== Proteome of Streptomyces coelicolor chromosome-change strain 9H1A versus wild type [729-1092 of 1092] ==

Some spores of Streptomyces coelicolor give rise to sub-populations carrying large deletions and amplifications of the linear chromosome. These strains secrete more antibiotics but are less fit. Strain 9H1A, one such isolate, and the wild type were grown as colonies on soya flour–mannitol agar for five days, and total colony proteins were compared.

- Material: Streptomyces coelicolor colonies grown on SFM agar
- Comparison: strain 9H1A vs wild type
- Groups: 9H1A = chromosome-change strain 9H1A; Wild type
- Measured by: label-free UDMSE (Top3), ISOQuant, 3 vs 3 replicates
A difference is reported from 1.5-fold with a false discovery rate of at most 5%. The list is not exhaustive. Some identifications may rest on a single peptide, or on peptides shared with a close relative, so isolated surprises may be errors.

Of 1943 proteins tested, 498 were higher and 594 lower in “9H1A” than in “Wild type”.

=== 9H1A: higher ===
- SCO0364 Enoyl-CoA hydratase | 2×, 2/2 agree, q=0.008
- SCO1361 Pyridoxamine 5'-phosphate oxidase family protein | 2×, 3/3 agree, q=0.0003
- SCO6517 UvrABC system protein A | 2×, 3/3 agree, q=0.003
- tig Trigger factor | 1.9×, 3/3 agree, q=1e-05
- SCO5354 | 1.9×, 3/3 agree, q=8e-05
- SCO3340 Methyltransferase type 11 domain-containing protein | 1.9×, 3/3 agree, q=0.003
- SCO6084 DNA polymerase | 1.9×, 3/3 agree, q=0.001
- SCO4472 Secreted protein | 1.9×, 3/3 agree, q=0.0007
- SCO0546 | 1.9×, 3/3 agree, q=0.0002
- SCO6759 Phytoene synthase | 1.9×, 3/3 agree, q=0.002
- SCO2576 | 1.9×, 3/3 agree, q=0.005
- SCO3224 ABC transporter ATP-binding protein | 1.9×, 3/3 agree, q=0.002
- proB Glutamate 5-kinase | 1.9×, 2/2 agree, q=0.009
- trxB Thioredoxin reductase | 1.9×, 3/3 agree, q=2e-05
- SCO3824 ABC-type xenobiotic transporter | 1.9×, 3/3 agree, q=2e-05
- pdxH Pyridoxine/pyridoxamine 5'-phosphate oxidase | 1.9×, 3/3 agree, q=0.007
- hisB Imidazoleglycerol-phosphate dehydratase | 1.9×, 3/3 agree, q=0.001
- SCO1840 ABC transporter ATP binding protein | 1.9×, 3/3 agree, q=0.0004
- pth Peptidyl-tRNA hydrolase | 1.9×, 3/3 agree, q=0.0007
- SCO1801 Two component response regulator | 1.9×, 3/3 agree, q=0.002
- SCO6041 Coproporphyrinogen III oxidase | 1.9×, 3/3 agree, q=0.0003
- SCO1705 Alcohol dehydrogenase (Zinc-binding) | 1.9×, 3/3 agree, q=0.001
- SCO5134 N-acetyltransferase domain-containing protein | 1.9×, 2/2 agree, q=0.004
- ppa Inorganic pyrophosphatase | 1.9×, 3/3 agree, q=0.001
- SCO4378 TIGR03084 family protein | 1.9×, 3/3 agree, q=0.008
- SCO0852 Aldolase | 1.9×, 3/3 agree, q=5e-05
- guaA GMP synthase [glutamine-hydrolyzing] | 1.9×, 3/3 agree, q=0.0004
- SCO6492 DUF5107 domain-containing protein | 1.9×, 3/3 agree, q=0.01
- SCO1304 CoA-binding domain-containing protein | 1.9×, 2/2 agree, q=0.0002
- SCO4955 ATP/GTP-binding protein | 1.9×, 3/3 agree, q=0.0007
- SCO6407 Glutathione hydrolase proenzyme | 1.9×, 3/3 agree, q=0.0002
- SCO4919 Oxidoreductase | 1.9×, 3/3 agree, q=0.0001
- SCO3420 Aldehyde dehydrogenase | 1.9×, 3/3 agree, q=7e-05
- SCO1345 | 1.8×, 3/3 agree, q=0.0004
- SCO4293 Threonine synthase | 1.8×, 3/3 agree, q=0.0003
- SCO2013 Transcriptional regulatory protein PdtaR | 1.8×, 3/3 agree, q=4e-05
- SCO3816 | 1.8×, 3/3 agree, q=0.0002
- rbpA RNA polymerase-binding protein RbpA | 1.8×, 3/3 agree, q=0.004
- SCO1901 2-deoxy-scyllo-inosamine dehydrogenase | 1.8×, 3/3 agree, q=4e-05
- SCO6431 Peptide synthase | 1.8×, 3/3 agree, q=0.001
- SCO2225 Isomerase | 1.8×, 3/3 agree, q=0.007
- SCO3577 Ion-transporting ATPase | 1.8×, 3/3 agree, q=0.009
- SCO5329 DUF262 domain-containing protein | 1.8×, 3/3 agree, q=0.0002
- SCO5662 Aminodeoxyfutalosine deaminase | 1.8×, 3/3 agree, q=0.009
- SCO0384 Membrane protein | 1.8×, 3/3 agree, q=0.04
- SCO4912 Aldehyde dehydrogenase | 1.8×, 3/3 agree, q=0.0009
- SCO5397 Large Ala/Glu-rich protein | 1.8×, 3/3 agree, q=0.0007
- SCO3460 Oxidoreductase | 1.8×, 3/3 agree, q=0.01
- SCO5026 Methyltransferase type 11 domain-containing protein | 1.8×, 3/3 agree, q=0.03
- SCO5809 Hydrolase | 1.8×, 3/3 agree, q=0.006
- SCO1422 Membrane protein | 1.8×, 3/3 agree, q=0.006
- SCO2025 | 1.8×, 3/3 agree, q=0.005
- SCO1210 Transcriptional regulatory protein | 1.8×, 3/3 agree, q=0.001
- SCO5657 Aldehyde dehydrogenase | 1.8×, 3/3 agree, q=0.0002
- SCO2377 Aldo/keto reductase | 1.8×, 3/3 agree, q=0.001
- SCO1689 Phosphotransferase | 1.8×, 3/3 agree, q=0.004
- SCO5152 Iron-sulfur cluster carrier protein | 1.8×, 3/3 agree, q=0.0004
- SCO4165 DUF1416 domain-containing protein | 1.8×, 3/3 agree, q=0.0001
- SCO1808 Phosphoserine phosphatase | 1.8×, 3/3 agree, q=0.005
- SCO2280 TetR-family transcriptional regulator | 1.8×, 3/3 agree, q=0.001
- SCO4930 enoyl-CoA hydratase | 1.8×, 3/3 agree, q=0.008
- prfA Peptide chain release factor 1 | 1.7×, 3/3 agree, q=0.003
- SCO1691 TetR transcriptional regulator | 1.7×, 3/3 agree, q=0.006
- SCO5513 | 1.7×, 3/3 agree, q=6e-05
- SCO0462 2-dehydropantoate 2-reductase | 1.7×, 3/3 agree, q=5e-05
- SCO4916 Phosphomannomutase | 1.7×, 3/3 agree, q=0.0003
- SCO2380 Beta-lactamase-related domain-containing protein | 1.7×, 3/3 agree, q=0.002
- SCO1250 Acetyltransferase | 1.7×, 3/3 agree, q=0.01
- SCO1346 | 1.7×, 3/3 agree, q=0.0002
- SCO1074 Peptidase | 1.7×, 3/3 agree, q=0.0001
- dapD 2,3,4,5-tetrahydropyridine-2,6-dicarboxylate N-succinyltransferase | 1.7×, 3/3 agree, q=1e-05
- SCO2105 Transcriptional regulatory protein | 1.7×, 3/3 agree, q=0.007
- SCO5082 | 1.7×, 3/3 agree, q=0.003
- SCO6580 Xylose isomerase-like TIM barrel domain-containing protein | 1.7×, 3/3 agree, q=0.002
- clpB Chaperone protein ClpB | 1.7×, 3/3 agree, q=4e-05
- SCO1530 HIT domain-containing protein | 1.7×, 3/3 agree, q=0.003
- SCO2951 Malate oxidoreductase | 1.7×, 3/3 agree, q=0.003
- purL Phosphoribosylformylglycinamidine synthase subunit PurL | 1.7×, 3/3 agree, q=8e-05
- SCO1898 Substrate binding protein | 1.7×, 3/3 agree, q=0.0008
- SCO1906 Secreted protein | 1.7×, 3/3 agree, q=0.005
- SCO5423 | 1.7×, 3/3 agree, q=3e-05
- SCO3800 Broad-specificity linear acyl-CoA dehydrogenase FadE5 | 1.7×, 3/3 agree, q=0.001
- SCO4280 Reductase | 1.7×, 3/3 agree, q=0.0009
- SCO1213 | 1.7×, 3/3 agree, q=0.0004
- SCO4436 Lyase | 1.7×, 3/3 agree, q=0.007
- SCO3051 | 1.7×, 3/3 agree, q=0.001
- SCO3647 DUF3151 domain-containing protein | 1.7×, 3/3 agree, q=0.0002
- mca Mycothiol S-conjugate amidase | 1.7×, 3/3 agree, q=0.002
- SCO3197 1-phosphofructokinase | 1.7×, 3/3 agree, q=0.002
- atpG ATP synthase gamma chain | 1.7×, 3/3 agree, q=6e-05
- SCO2635 Aminopeptidase N | 1.7×, 3/3 agree, q=6e-05
- SCO1959 Maleylpyruvate isomerase family mycothiol-dependent enzyme | 1.7×, 3/3 agree, q=0.001
- uvrB UvrABC system protein B | 1.7×, 3/3 agree, q=0.0008
- SCO3182 | 1.7×, 3/3 agree, q=0.0001
- SCO4366 | 1.7×, 3/3 agree, q=5e-05
- rpe Ribulose-phosphate 3-epimerase | 1.7×, 3/3 agree, q=0.006
- SCO2107 glycine oxidase | 1.6×, 3/3 agree, q=0.004
- SCO0500 DUF5302 domain-containing protein | 1.6×, 3/3 agree, q=0.04
- disA DNA integrity scanning protein DisA | 1.6×, 3/3 agree, q=0.001
- alc Probable allantoicase | 1.6×, 3/3 agree, q=0.0003
- SCO6085 Aminoglycoside phosphotransferase domain-containing protein | 1.6×, 3/3 agree, q=0.003
- SCO2180 | 1.6×, 3/3 agree, q=9e-05
- SCO1198 Acyl-CoA dehydrogenase | 1.6×, 3/3 agree, q=0.0008
- SCO1871 2,5-dioxovalerate dehydrogenase | 1.6×, 3/3 agree, q=0.0006
- SCO1841 VOC domain-containing protein | 1.6×, 3/3 agree, q=0.001
- pyrE Orotate phosphoribosyltransferase | 1.6×, 3/3 agree, q=0.04
- gatA Glutamyl-tRNA(Gln) amidotransferase subunit A | 1.6×, 3/3 agree, q=4e-05
- SCO6096 Lipoprotein | 1.6×, 3/3 agree, q=0.007
- SCO5544 | 1.6×, 3/3 agree, q=0.004
- SCO2014 | 1.6×, 3/3 agree, q=0.005
- SCO1521 Probable transcriptional regulatory protein SCO1521 | 1.6×, 3/3 agree, q=0.05
- SCO6197 Secreted protein | 1.6×, 3/3 agree, q=0.008
- SCO2850 2-hydroxyhepta-2,4-diene-1,7-dioate isomerase | 1.6×, 3/3 agree, q=0.004
- SCO3052 UDP-glucose 6-dehydrogenase | 1.6×, 3/3 agree, q=0.007
- SCO3581 GatB/YqeY domain-containing protein | 1.6×, 3/3 agree, q=0.002
- pfkA3 ATP-dependent 6-phosphofructokinase 3 | 1.6×, 3/3 agree, q=0.001
- SCO5562 | 1.6×, 3/3 agree, q=0.002
- SCO4792 Two-component system DNA-binding response regulator | 1.6×, 3/3 agree, q=0.001
- SCO6772 Tyrosine specific protein phosphatases domain-containing protein | 1.6×, 3/3 agree, q=0.001
- SCO6723 Oxidoreductase (Putative secreted protein) | 1.6×, 3/3 agree, q=0.02
- smpB SsrA-binding protein | 1.6×, 3/3 agree, q=0.004
- fabH1 Beta-ketoacyl-[acyl-carrier-protein] synthase III 1 | 1.6×, 3/3 agree, q=0.003
- SCO1477 | 1.6×, 3/3 agree, q=0.009
- infA Translation initiation factor IF-1 | 1.6×, 3/3 agree, q=6e-05
- SCO1073 Hydrogenase | 1.6×, 3/3 agree, q=0.008
- SCO5262 Dehydrogenase | 1.6×, 3/3 agree, q=0.01
- SCO2262 Oxidoreductase | 1.6×, 3/3 agree, q=0.0002
- hisN Histidinol-phosphatase | 1.6×, 3/3 agree, q=0.0008
- SCO6198 Secreted protein | 1.6×, 3/3 agree, q=0.007
- SCO4266 | 1.6×, 3/3 agree, q=0.0002
- glyA Serine hydroxymethyltransferase | 1.6×, 3/3 agree, q=0.001
- fbiB Bifunctional F420 biosynthesis protein FbiB | 1.6×, 3/3 agree, q=0.009
- aroC Chorismate synthase | 1.6×, 3/3 agree, q=0.001
- SCO1909 ABM domain-containing protein | 1.6×, 3/3 agree, q=0.0005
- SCO1772 Partitioning or sporulation protein | 1.6×, 3/3 agree, q=0.0004
- SCO0608 Regulatory protein | 1.6×, 3/3 agree, q=0.0004
- SCO4006 Fatty acid CoA ligase | 1.5×, 3/3 agree, q=0.004
- SCO1651 tRNA (adenine(58)-N(1))-methyltransferase TrmI | 1.5×, 3/3 agree, q=0.03
- purQ Phosphoribosylformylglycinamidine synthase subunit PurQ | 1.5×, 3/3 agree, q=0.001
- rplQ Large ribosomal subunit protein bL17 | 1.5×, 3/3 agree, q=0.01
- SCO3053 Secreted esterase | 1.5×, 3/3 agree, q=0.006
- rplP Large ribosomal subunit protein uL16 | 1.5×, 3/3 agree, q=7e-05
- SCO4921 | 1.5×, 3/3 agree, q=0.0002
- SCO5971 Luciferase-like domain-containing protein | 1.5×, 3/3 agree, q=0.002
- gatB Aspartyl/glutamyl-tRNA(Asn/Gln) amidotransferase subunit B | 1.5×, 3/3 agree, q=8e-05
- SCO5281 Multifunctional 2-oxoglutarate metabolism enzyme | 1.5×, 3/3 agree, q=0.0001
- SCO6828 Secreted protein | 1.5×, 3/3 agree, q=0.001
- SCO6992 | 1.5×, 3/3 agree, q=0.01
- SCO0387 Bi-domain oxidoreductase | 1.5×, 3/3 agree, q=0.001
- SCO2643 | 1.5×, 3/3 agree, q=8e-05
- SCO6108 | 1.5×, 3/3 agree, q=0.001
- SCO4913 Aldehyde dehydrogenase | 1.5×, 3/3 agree, q=0.002
- SCO5420 Cholesterol esterase | 1.5×, 3/3 agree, q=0.009
- SCO2330 Isochorismatase | 1.5×, 3/3 agree, q=0.007
- SCO0168 Possible regulator protein | 1.5×, 3/3 agree, q=0.004
- purC Phosphoribosylaminoimidazole-succinocarboxamide synthase | 1.5×, 3/3 agree, q=0.001
- ectD Ectoine dioxygenase | 1.5×, 3/3 agree, q=0.004

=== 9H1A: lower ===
- murE UDP-N-acetylmuramoyl-L-alanyl-D-glutamate--2,6-diaminopimelate ligase | 2.2×, 3/3 agree, q=0.0003
- SCO4152 Secreted 5'-nucleotidase | 2.2×, 3/3 agree, q=0.0009
- SCO4961 MarR-family transcriptional regulator | 2.2×, 3/3 agree, q=9e-05
- SCO3859 DNA-binding protein | 2.2×, 3/3 agree, q=1e-05
- SCO3569 | 2.2×, 3/3 agree, q=0.01
- SCO1548 Transcription factor zinc-finger domain-containing protein | 2.2×, 3/3 agree, q=0.001
- SCO4878 Glycosyltransferase | 2.2×, 3/3 agree, q=0.0001
- SCO3844 Secreted protein | 2.2×, 3/3 agree, q=0.0006
- SCO3066 | 2.2×, 2/2 agree, q=0.003
- SCO3887 Partitioning or sporulation protein | 2.2×, 3/3 agree, q=9e-05
- SCO4049 Antibiotic binding protein | 2.2×, 3/3 agree, q=0.008
- SCO1933 Uncharacterized protein | 2.2×, 3/3 agree, q=0.002
- SCO1796 Secreted protein | 2.2×, 3/3 agree, q=5e-06
- SCO4179 Ferric nitrobindin-like protein | 2.2×, 3/3 agree, q=0.0003
- SCO1153 Acyl-CoA thioesterase 2 | 2.2×, 3/3 agree, q=0.0005
- SCO2792 | 2.2×, 3/3 agree, q=2e-05
- SCO4636 UPF0336 protein SCO4636 | 2.2×, 3/3 agree, q=2e-05
- SCO1785 Iron-siderophore uptake system ATP-binding component | 2.2×, 3/3 agree, q=0.02
- sapA Spore-associated protein A | 2.1×, 3/3 agree, q=0.0003
- SCO2370 DUF3052 domain-containing protein | 2.1×, 3/3 agree, q=0.0004
- ppk Polyphosphate kinase | 2.1×, 3/3 agree, q=0.004
- afsQ1 Transcriptional regulatory protein AfsQ1 | 2.1×, 3/3 agree, q=9e-05
- SCO4593 NAD(P)-binding domain-containing protein | 2.1×, 3/3 agree, q=0.0007
- SCO5539 | 2.1×, 3/3 agree, q=0.0003
- SCO5478 Oligopeptide transport system integral membrane protein | 2.1×, 3/3 agree, q=0.0002
- SCO5629 ATP /GTP-binding protein | 2.1×, 3/3 agree, q=0.0003
- SCO6003 DNA-binding protein | 2.1×, 3/3 agree, q=0.002
- SCO5479 Oligopeptide ABC transporter ATP-binding protein | 2.1×, 3/3 agree, q=0.006
- SCO6131 Carboxypeptidase | 2.1×, 2/2 agree, q=0.008
- SCO5005 Hypothetical proten SCK15.07 | 2.1×, 3/3 agree, q=0.008
- SCO5508 Oxidoreductase | 2.1×, 3/3 agree, q=0.002
- SCO2338 O-methyltransferase | 2.1×, 3/3 agree, q=0.0001
- ackA Acetate kinase | 2.1×, 3/3 agree, q=9e-05
- SCO4828 | 2.1×, 3/3 agree, q=0.001
- glgE1 Alpha-1,4-glucan:maltose-1-phosphate maltosyltransferase 1 | 2.1×, 3/3 agree, q=0.0006
- SCO3193 P1 family peptidase | 2×, 3/3 agree, q=0.0006
- SCO2816 Luciferase-like domain-containing protein | 2×, 3/3 agree, q=0.0003
- SCO6648 Dehydrogenase | 2×, 3/3 agree, q=0.0005
- SCO5261 Malate oxidoreductase | 2×, 3/3 agree, q=4e-05
- SCO5200 Membrane protein | 2×, 3/3 agree, q=0.002
- SCO1384 FHA domain-containing protein | 2×, 3/3 agree, q=8e-06
- SCO3346 Transcriptional regulator | 2×, 3/3 agree, q=0.003
- SCO2390 | 2×, 3/3 agree, q=0.0006
- SCO3063 Two-component system reponse regulator | 2×, 3/3 agree, q=0.0004
- SCO3659 YbjN domain-containing protein | 2×, 3/3 agree, q=2e-05
- SCO5622 Transcriptional regulator | 2×, 3/3 agree, q=0.003
- SCO0498 L-lysine N6-monooxygenase MbtG | 2×, 3/3 agree, q=0.01
- SCO1191 MarR-family transcriptional regulator | 2×, 3/3 agree, q=0.006
- thiE Thiamine-phosphate synthase | 2×, 3/3 agree, q=0.0001
- SCO1964 Export associated protein | 2×, 3/3 agree, q=0.0002
- SCO4325 | 2×, 3/3 agree, q=0.003
- SCO2371 | 2×, 3/3 agree, q=2e-05
- SCO2447 Trypsin-co-occurring domain-containing protein | 2×, 3/3 agree, q=5e-05
- ureC1 Urease subunit alpha 1 | 2×, 3/3 agree, q=0.0005
- SCO0975 | 2×, 3/3 agree, q=0.0003
- SCO1767 DNA hydrolase | 2×, 3/3 agree, q=0.001
- SCO4628 Uncharacterized HTH-type transcriptional regulator SCO4628 | 2×, 3/3 agree, q=0.003
- SCO1839 Transcriptional regulator | 2×, 3/3 agree, q=0.003
- SCO0357 Probable GntR-family regulator (Putative secreted protein) | 2×, 3/3 agree, q=0.0005
- SCO1507 Integral membrane protein | 2×, 3/3 agree, q=0.003
- SCO4190 GntR-family transcriptional regulator | 2×, 3/3 agree, q=0.0009
- SCO4750 Gcp-like domain-containing protein | 2×, 3/3 agree, q=0.01
- SCO3026 Bifunctional glucose-6-phosphate/mannose-6-phosphate isomerase C-terminal domain-containing protein | 2×, 3/3 agree, q=8e-05
- SCO2209 Transcriptional regulator | 1.9×, 2/2 agree, q=0.01
- SCO5362 Putative threonylcarbamoyl-AMP synthase | 1.9×, 3/3 agree, q=0.04
- SCO3078 Secreted protein | 1.9×, 3/3 agree, q=0.0009
- SCO4058 ATPase | 1.9×, 3/3 agree, q=0.002
- SCO1088 Oxidoreductase | 1.9×, 3/3 agree, q=0.0001
- SCO2726 | 1.9×, 3/3 agree, q=0.0004
- thrB Homoserine kinase | 1.9×, 3/3 agree, q=0.0002
- gcvT Aminomethyltransferase | 1.9×, 3/3 agree, q=0.002
- SCO5145 DUF3117 domain-containing protein | 1.9×, 3/3 agree, q=0.0002
- SCO6531 ATP/GTP binding protein | 1.9×, 3/3 agree, q=0.0003
- SCO1806 ABC transporter ATP-binding protein | 1.9×, 3/3 agree, q=9e-05
- SCO5170 TetR-family transcriptional regulator | 1.9×, 3/3 agree, q=0.0005
- SCO1775 Nudix hydrolase domain-containing protein | 1.9×, 3/3 agree, q=0.0002
- SCO4108 Probable peptidase | 1.9×, 3/3 agree, q=0.005
- SCO2666 Serine/threonine-protein kinase PknG | 1.9×, 3/3 agree, q=0.04
- SCO1553 uroporphyrinogen-III C-methyltransferase | 1.9×, 3/3 agree, q=0.0002
- SCO6906 DUF4935 domain-containing protein | 1.9×, 3/3 agree, q=0.0002
- SCO5459 enoyl-CoA hydratase | 1.9×, 3/3 agree, q=1e-05
- SCO5215 KANL3/Tex30 alpha/beta hydrolase-like domain-containing protein | 1.8×, 3/3 agree, q=0.004
- SCO3024 Transport protein | 1.8×, 3/3 agree, q=0.0002
- SCO1809 Histidine phosphatase family protein | 1.8×, 3/3 agree, q=0.0005
- SCO0396 DUF4910 domain-containing protein | 1.8×, 3/3 agree, q=0.0005
- SCO0644 | 1.8×, 3/3 agree, q=0.007
- SCO5546 Fumarylacetoacetate hydrolase family protein | 1.8×, 3/3 agree, q=0.0002
- clpP1 ATP-dependent Clp protease proteolytic subunit 1 | 1.8×, 3/3 agree, q=6e-05
- SCO2696 2-hydroxyacid-family dehydrogenase | 1.8×, 3/3 agree, q=0.01
- SCO5110 Lipoprotein | 1.8×, 3/3 agree, q=0.005
- SCO4130 Integral membrane protein | 1.8×, 3/3 agree, q=0.004
- SCO2491 Oxidoreductase | 1.8×, 3/3 agree, q=0.005
- rsmA Ribosomal RNA small subunit methyltransferase A | 1.8×, 3/3 agree, q=0.001
- SCO1453 Luciferase-like domain-containing protein | 1.8×, 3/3 agree, q=0.0002
- pgl 6-phosphogluconolactonase | 1.8×, 3/3 agree, q=0.001
- SCO1698 MaoC-like domain-containing protein | 1.8×, 3/3 agree, q=0.0004
- SCO3102 | 1.8×, 3/3 agree, q=0.002
- SCO4751 Acetyltransferase | 1.8×, 3/3 agree, q=0.001
- SCO4026 ATP binding protein | 1.8×, 3/3 agree, q=0.003
- fmt Methionyl-tRNA formyltransferase | 1.8×, 3/3 agree, q=0.0004
- SCO3677 Purine phosphoribosyltransferase | 1.8×, 3/3 agree, q=0.0002
- SCO5204 UPF0182 protein SCO5204 | 1.8×, 3/3 agree, q=5e-05
- psd Phosphatidylserine decarboxylase proenzyme | 1.8×, 3/3 agree, q=0.02
- SCO3353 Uncharacterized protein | 1.8×, 3/3 agree, q=0.02
- SCO2461 Secreted protein | 1.8×, 3/3 agree, q=0.005
- SCO5465 Pyrroline-5-carboxylate reductase catalytic N-terminal domain-containing protein | 1.8×, 3/3 agree, q=6e-05
- SCO6622 ATP/GTP binding protein | 1.8×, 3/3 agree, q=0.03
- SCO4742 | 1.8×, 2/2 agree, q=0.006
- SCO1337 Oxidoreductase | 1.8×, 3/3 agree, q=0.0005
- SCO3307 SAM-dependent methyltransferase | 1.8×, 3/3 agree, q=0.0002
- nusG Transcription termination/antitermination protein NusG | 1.8×, 3/3 agree, q=0.0001
- SCO5283 Two-component system response regulator | 1.8×, 3/3 agree, q=0.0001
- SCO1038 Glyoxalase-like domain-containing protein | 1.8×, 3/3 agree, q=0.001
- SCO1725 Lipase 1 | 1.8×, 3/3 agree, q=0.01
- SCO3187 Putative regulatory protein FmdB zinc ribbon domain-containing protein | 1.8×, 3/3 agree, q=0.001
- SCO3028 | 1.8×, 3/3 agree, q=0.0005
- SCO3404 | 1.8×, 3/3 agree, q=8e-05
- SCO6169 Regulatory protein | 1.8×, 3/3 agree, q=0.003
- SCO3058 Dipeptidase | 1.8×, 3/3 agree, q=3e-05
- SCO4199 Heparin-binding hemagglutinin | 1.8×, 3/3 agree, q=2e-05
- SCO5561 Transcription regulator AsnC/Lrp ligand binding domain-containing protein | 1.7×, 3/3 agree, q=0.003
- SCO2548 Hit-family protein | 1.7×, 3/3 agree, q=0.0005
- SCO4419 Pyridoxamine 5'-phosphate oxidase N-terminal domain-containing protein | 1.7×, 3/3 agree, q=0.01
- SCO6068 | 1.7×, 3/3 agree, q=0.002
- SCO4137 DUF47 domain-containing protein | 1.7×, 3/3 agree, q=0.003
- SCO4236 tRNA/rRNA methyltransferase | 1.7×, 3/3 agree, q=0.007
- SCO6608 Secreted protein | 1.7×, 3/3 agree, q=0.003
- purD Phosphoribosylamine--glycine ligase | 1.7×, 3/3 agree, q=0.0001
- SCO3811 | 1.7×, 3/3 agree, q=0.05
- SCO3385 L-allo-threonine aldolase | 1.7×, 3/3 agree, q=0.007
- SCO3658 Probable N-succinyldiaminopimelate aminotransferase DapC | 1.7×, 3/3 agree, q=0.002
- SCO5492 Oxidoreductase | 1.7×, 3/3 agree, q=0.002
- SCO2278 Uncharacterized lipoprotein SCO2278 | 1.7×, 3/3 agree, q=0.002
- dapB 4-hydroxy-tetrahydrodipicolinate reductase | 1.7×, 3/3 agree, q=0.002
- SCO1410 GntR-family transcriptional regulator | 1.7×, 3/3 agree, q=0.001
- SCO3614 | 1.7×, 3/3 agree, q=0.002
- SCO2122 Phospholipid/glycerol acyltransferase domain-containing protein | 1.7×, 2/2 agree, q=0.03
- SCO2986 Organic hydroperoxide resistance protein | 1.7×, 3/3 agree, q=0.005
- SCO3829 | 1.7×, 3/3 agree, q=0.0004
- SCO6312 | 1.7×, 3/3 agree, q=0.0007
- SCO3091 Cyclopropane-fatty-acyl-phospholipid synthase | 1.7×, 3/3 agree, q=0.001
- idi Isopentenyl-diphosphate Delta-isomerase | 1.7×, 3/3 agree, q=0.03
- prmC Release factor glutamine methyltransferase | 1.7×, 3/3 agree, q=0.02
- SCO2795 Sugar binding secreted protein | 1.7×, 3/3 agree, q=0.0003
- SCO6081 Alpha amylase | 1.7×, 3/3 agree, q=0.01
- SCO5642 TIR domain-containing protein | 1.7×, 3/3 agree, q=0.007
- SCO2780 Secreted protein | 1.7×, 3/3 agree, q=0.0005
- SCO3001 Uncharacterized protein | 1.7×, 3/3 agree, q=0.004
- SCO3198 Lactose phosphotransferase system repressor | 1.7×, 3/3 agree, q=0.02
- menG Demethylmenaquinone methyltransferase | 1.7×, 3/3 agree, q=6e-05
- SCO1502 Secreted protein | 1.7×, 3/3 agree, q=0.02
- SCO2908 Metallo-beta-lactamase domain-containing protein | 1.7×, 3/3 agree, q=0.003
- SCO0782 Putative ribose-phosphate pyrophosphokinase | 1.7×, 3/3 agree, q=0.001
- allB Allantoinase | 1.7×, 3/3 agree, q=0.0007
- SCO2068 Secreted alkaline phosphatase | 1.7×, 3/3 agree, q=0.01
- SCO2387 | 1.7×, 3/3 agree, q=0.02
- SCO0945 Formamidopyrimidine-DNA glycosylase | 1.7×, 3/3 agree, q=0.002
- SCO1596 histidine kinase | 1.7×, 3/3 agree, q=0.004
- SCO4298 Carboxylic ester hydrolase | 1.7×, 3/3 agree, q=0.003
- SCO0705 SAM-dependent methyltransferase | 1.7×, 3/3 agree, q=9e-05
- SCO2300 C4-type zinc ribbon domain-containing protein | 1.6×, 3/3 agree, q=0.0003
- rimP Ribosome maturation factor RimP | 1.6×, 3/3 agree, q=0.01
- SCO5586 | 1.6×, 3/3 agree, q=8e-05
- SCO3872 Integral membrane protein | 1.6×, 2/2 agree, q=0.01
- SCO5704 | 1.6×, 3/3 agree, q=0.0007
- prcA Proteasome subunit alpha | 1.6×, 3/3 agree, q=0.0003
- SCO4596 Two-component system response regulator | 1.6×, 3/3 agree, q=0.001
- glnA4 Gamma-glutamylethanolamide synthetase GlnA4 | 1.6×, 3/3 agree, q=0.0003
- SCO1960 Hydrolase | 1.6×, 3/3 agree, q=0.002
- SCO4091 DNA-binding protein | 1.6×, 3/3 agree, q=0.002
- SCO3886 Partitioning or sporulation protein | 1.6×, 3/3 agree, q=0.02
- SCO3974 DUF5926 domain-containing protein | 1.6×, 3/3 agree, q=0.0003
- SCO3951 Luciferase-like domain-containing protein | 1.6×, 3/3 agree, q=0.002
- SCO2611 | 1.6×, 3/3 agree, q=9e-05
- SCO4575 | 1.6×, 3/3 agree, q=0.02
- pat Aromatic amino acid aminotransferase | 1.6×, 3/3 agree, q=0.0001
- SCO4181 GCVT N-terminal domain-containing protein | 1.6×, 3/3 agree, q=0.0007
- dasA Diacetylchitobiose binding protein DasA | 1.6×, 3/3 agree, q=0.003
- SCO3138 | 1.6×, 2/2 agree, q=0.02
- SCO4388GB | 1.6×, 3/3 agree, q=0.01
- mshD Mycothiol acetyltransferase | 1.6×, 3/3 agree, q=0.002
- SCO1229 Reductase | 1.6×, 3/3 agree, q=0.004
- SCO5817 DNA hydrolase with mutT domain | 1.6×, 3/3 agree, q=0.0003
- SCO1054 Aminotransferase | 1.6×, 3/3 agree, q=0.001
- hrdB RNA polymerase principal sigma factor HrdB | 1.6×, 3/3 agree, q=0.001
- SCO4158 Uncharacterized HTH-type transcriptional regulator SCO4158 | 1.6×, 3/3 agree, q=0.002
- SCO4776 Serine/threonine protein kinase | 1.6×, 3/3 agree, q=0.01
- SCO5837 Zinc protease | 1.6×, 3/3 agree, q=0.001
- SCO6195 Acetyl-coenzyme A synthetase | 1.6×, 3/3 agree, q=0.002
- SCO7123 Dihydrolipoamide acetyltransferase component of pyruvate dehydrogenase complex | 1.6×, 3/3 agree, q=0.003
- SCO1851 | 1.5×, 3/3 agree, q=0.02
- SCO1565 glycerophosphodiester phosphodiesterase | 1.5×, 3/3 agree, q=0.01
- SCO5749 Two-component regulator | 1.5×, 3/3 agree, q=0.0001
- SCO3575 Endoribonuclease L-PSP/chorismate mutase-like domain-containing protein | 1.5×, 3/3 agree, q=0.02
- SCO1524 Membrane protein | 1.5×, 2/2 agree, q=0.04
- SCO5748 Circadian input-output histidine kinase CikA | 1.5×, 3/3 agree, q=0.008
- nuoC NADH-quinone oxidoreductase subunit C | 1.5×, 3/3 agree, q=0.01
- SCO6966 Lipase | 1.5×, 3/3 agree, q=0.003
- hisF Imidazole glycerol phosphate synthase subunit HisF | 1.5×, 3/3 agree, q=0.001
- SCO2553 Probable nitronate monooxygenase | 1.5×, 3/3 agree, q=0.004
- SCO4975 Spermatogenesis-associated protein 20-like TRX domain-containing protein | 1.5×, 3/3 agree, q=0.03
- SCO5161 Polymerase/histidinol phosphatase N-terminal domain-containing protein | 1.5×, 3/3 agree, q=0.008
- SCO4812 Integral membrane protein | 1.5×, 3/3 agree, q=0.02
- SCO6488 Acyl-peptide hydrolase | 1.5×, 3/3 agree, q=0.005
- SCO4895 ECF sigma factor | 1.5×, 3/3 agree, q=0.004
- SCO2005 Thioesterase domain-containing protein | 1.5×, 3/3 agree, q=0.002
- SCO1423 Glycosyl transferase | 1.5×, 3/3 agree, q=0.001